## Rattus norvegicus Cytochrome c oxidase subunit 7C, mitochondrial (Cox7c)

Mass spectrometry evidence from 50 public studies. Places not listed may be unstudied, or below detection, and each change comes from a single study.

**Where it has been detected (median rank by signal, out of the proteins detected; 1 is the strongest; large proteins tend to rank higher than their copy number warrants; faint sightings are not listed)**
- heart left ventricle	no. 230 of 3400 (3 studies, 180 to 1100)
- atrial cardiomyocytes	no. 280 of 4400 (1 study)
- left ventricle	no. 490 of 5400 (1 study)
- left atrium	no. 660 of 5600 (1 study)
- heart	no. 530 of 3100 (12 studies, middle half 240 to 800)
- right ventricle	no. 600 of 3200 (2 studies, 580 to 620)
- kidney	no. 830 of 5100 (3 studies, 400 to 1900)
- cerebellar white matter	no. 840 of 4900 (1 study)
- right atrium	no. 910 of 5700 (1 study)
- lateral septum	no. 750 of 3800 (1 study)
- spinal cord	no. 910 of 5500 (4 studies, 200 to 2100)
- cerebral cortex	no. 900 of 3900 (1 study)
- INS-1 832/13 cells	no. 870 of 3200 (1 study)
- brain	no. 880 of 3200 (4 studies, 360 to 1400)
- cerebellum molecular layer	no. 1300 of 5100 (1 study)
- INS-1 cells	no. 1300 of 4600 (1 study)
- liver	no. 1000 of 2500 (5 studies, 330 to 1600)
- frontal cortex	no. 1600 of 4800 (1 study)
- hippocampus	no. 1600 of 4800 (7 studies, 190 to 2000)
- skeletal muscle	no. 1400 of 3400 (1 study)
- INS-1E cells	no. 2000 of 6300 (2 studies, 1100 to 2800)
- testis	no. 1500 of 3100 (3 studies, 1300 to 3300)
- neurointermediate lobe of pituitary	no. 3900 of 7800 (1 study)

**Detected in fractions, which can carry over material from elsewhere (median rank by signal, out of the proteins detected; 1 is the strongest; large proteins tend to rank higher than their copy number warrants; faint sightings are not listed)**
- right ventricle, mitochondria	no. 270 of 2500 (1 study)
- kidney, mitochondria	no. 200 of 810 (1 study)
- INS-1E cells, nucleus	no. 1400 of 9300 (1 study)
- INS-1E cells, membranes	no. 2000 of 9300 (1 study)

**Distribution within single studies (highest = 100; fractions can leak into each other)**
- skeletal muscle 100, kidney 83, testis 32, lung 15
- fractions of INS-1E cells: nucleus 100, membranes 50, whole 32, cytoplasm 14

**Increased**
- ZSF1 obese HFpEF vs WKY control [liver of rats]: 1.6× (n=5)

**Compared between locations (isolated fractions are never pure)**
- synaptic vesicle fraction vs synaptosome fraction [Rattus norvegicus brain]: 140× lower (n=3)
- defect callus with scaffold vs contralateral bone, diabetic rats, 21 days [femoral bone tissue of rats]: 1.6× higher (n=4)
- cytoplasm vs total lysate [Rattus norvegicus INS-1E cells]: 3.7× lower (n=3)
- nucleus vs total lysate [Rattus norvegicus INS-1E cells]: 3× higher (n=3)
- lung vs kidney [Rattus norvegicus]: 5.8× lower (n=4)
- testis vs kidney [Rattus norvegicus]: 2.5× lower (n=4)